Vitis vinifera STI1 domain-containing protein (VITISV_043507)

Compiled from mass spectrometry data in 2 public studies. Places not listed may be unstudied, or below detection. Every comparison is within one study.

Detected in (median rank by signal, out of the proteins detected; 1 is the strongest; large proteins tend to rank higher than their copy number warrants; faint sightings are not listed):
• berry skin [no. 410 of 1000 (1 study)]
• leaf petiole [no. 940 of 3900 (1 study)]
• berry skin (Vitis vinifera with Vitis berlandieri with Vitis riparia) [no. 490 of 1000 (1 study)]
• berry skin (Vitis vinifera with Vitis labrusca) [no. 480 of 820 (1 study)]
• leaf petiole (Vitis vinifera with Grapevine red blotch virus) [no. 1300 of 4000 (1 study)]
• leaf (Vitis vinifera with Grapevine red blotch virus) [no. 1400 of 3000 (1 study)]
• leaf [no. 1400 of 2900 (1 study)]
• young leaf (Vitis vinifera with Grapevine red blotch virus) [no. 1500 of 2400 (1 study)]
• young leaf [no. 1700 of 2400 (1 study)]